Title: Arabidopsis thaliana LACS7 (Long chain acyl-CoA synthetase 7, peroxisomal)

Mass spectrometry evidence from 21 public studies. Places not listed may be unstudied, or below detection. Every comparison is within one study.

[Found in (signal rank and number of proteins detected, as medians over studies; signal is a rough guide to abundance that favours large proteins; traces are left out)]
• cell suspension culture; no. 680 of 4800 (1 study)
• seedling; no. 1300 of 4000 (5 studies, 1200 to 2900)
• cultured cells; no. 1200 of 3100 (2 studies, 620 to 1700)
• seed; no. 2300 of 7800 (1 study)
• root; no. 2200 of 6600 (5 studies, 1700 to 3400)
• shoot; no. 2500 of 6100 (2 studies, 2000 to 3000)
• whole plant; no. 4200 of 6500 (3 studies, 2600 to 4500)

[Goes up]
• leaves of 28-day-old Arabidopsis thaliana plants | pNHP1 line vs wild type | 1.6x (n=3)
• leaves of 28-day-old Arabidopsis thaliana plants | pNHP2 line vs wild type | 1.9x (n=3)
• seeds of Arabidopsis thaliana accession Col-0 | imbibed (48 h) vs after-ripened seeds, monosomal fraction | 7x (n=3)
• seeds of Arabidopsis thaliana accession Col-0 | imbibed (48 h) vs freshly harvested seeds, polysomal fraction | 5.1x (n=3)
• seedlings of Arabidopsis thaliana Col-0 | 150 mM NaCl for 2 days vs untreated, in Col-0 | 3x (n=3)
• seedlings of Arabidopsis thaliana bes1-D mutant | 150 mM NaCl for 2 days vs untreated, in bes1-D | 2.8x (n=3)
• whole Arabidopsis thaliana plants | var1-1 mutant vs wild type, under cold stress at 12 °C | 2.4x (n=3)
• shoots of 14-day-old Arabidopsis thaliana seedlings grown on MS Gelzan plates | proUBQ10::sfGFP-MfnG (OMY-producing) vs wild type | 1.8x (n=3)
• Arabidopsis thaliana plants | nitrogen starvation vs control with nitrogen, in atg5 knockout | 2.4x (n=4)
• Arabidopsis thaliana plants | nitrogen starvation vs control with nitrogen, in atg7 knockout | 1.7x (n=4)
• Arabidopsis thaliana plants | nitrogen starvation vs control with nitrogen, in atg8 nine-gene mutant | 2.3x (n=4)

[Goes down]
• Arabidopsis thaliana suspension cell cultures | phosphate vs phosphate-starved | 1.7x (n=4)
• seeds of Arabidopsis thaliana accession Cvi-0 vs seeds of Arabidopsis thaliana accession Col-0 | Cvi-0 vs Col-0, imbibed seeds, monosomal fraction | 3.3x (n=3)
• whole seedlings of Arabidopsis thaliana Col-0 grown 3 days in the dark | 48 h white light vs 0 h (etiolated) | 1.7x (n=3)
• whole seedlings of Arabidopsis thaliana Col-0 grown 3 days in the dark | 72 h white light vs 0 h (etiolated) | 1.9x (n=3)
• whole seedlings of Arabidopsis thaliana Col-0 grown 3 days in the dark | 96 h white light vs 0 h (etiolated) | 2.2x (n=3)

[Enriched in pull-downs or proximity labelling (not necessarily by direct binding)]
• shoots of 3-week-old Arabidopsis thaliana seedlings | 5PCP-InsP5 bead pull-down vs control beads | quantified only in InsP7 analog beads (n=2)